# Caenorhabditis elegans cdd-2 Cytidine deaminase

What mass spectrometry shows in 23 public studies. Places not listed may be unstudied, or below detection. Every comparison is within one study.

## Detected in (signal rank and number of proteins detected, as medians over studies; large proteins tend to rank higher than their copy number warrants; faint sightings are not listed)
embryo | no. 660 of 1900 (1 study)
whole animal | no. 1300 of 4700 (4 studies, 860 to 1900)
whole body | no. 1400 of 5100 (5 studies, 970 to 2400)
whole organism | no. 1400 of 4100 (6 studies, 780 to 2200)
dauer larva | no. 1200 of 3100 (1 study)
larva | no. 1200 of 3300 (1 study)
gonad | no. 1400 of 2500 (1 study)
adult worm | no. 1300 of 2100 (1 study)
young adult | no. 2200 of 5200 (2 studies, 1600 to 2900)
intestine | no. 1500 of 2100 (1 study)

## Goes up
UV-B (60 mJ/cm2, 6 h) vs mock treatment [whole L1 larvae of Caenorhabditis elegans (wild type N2)]: 1.7x (n=5)
day 5 vs day 1 of adulthood, wild type [whole adult C. elegans worms]: 1.9x (n=4)
daf-2(e1370) vs wild type, both at day 15 of adulthood [whole adult C. elegans worms]: 2.6x (n=4)
cisplatin (300 ug/ml, 6 h) vs untreated [1-day-old adult Caenorhabditis elegans wild-type worms]: 1.3x (n=4)

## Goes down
adult day 10 vs adult day 5 [single whole adult Caenorhabditis elegans worms]: 1.5x (n=10)
day 6 vs day 0, wild type [insoluble protein aggregates from Caenorhabditis elegans]: 1.6x (n=3)
day 15 vs day 1 of adulthood, wild type [whole adult C. elegans worms]: 1.8x (n=4)
adult day 12 vs adult day 2, both control RNAi [whole adult Caenorhabditis elegans worms fed E. coli HT115]: 1.6x (n=5)